**Mus musculus Cfap47 Cilia and flagella-associated protein 47**

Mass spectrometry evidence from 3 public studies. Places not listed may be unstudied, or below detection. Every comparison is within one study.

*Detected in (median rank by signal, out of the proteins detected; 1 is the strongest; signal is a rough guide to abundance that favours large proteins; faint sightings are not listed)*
* sperm: #1900 of 4600 (2 studies, 1300 to 2500)

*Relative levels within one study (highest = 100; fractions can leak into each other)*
* brain 100, liver 7, kidney 6

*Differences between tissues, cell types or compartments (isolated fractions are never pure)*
* kidney vs brain, in Mus musculus: 17x lower (n=2)
* liver vs brain, in Mus musculus: 14x lower (n=2)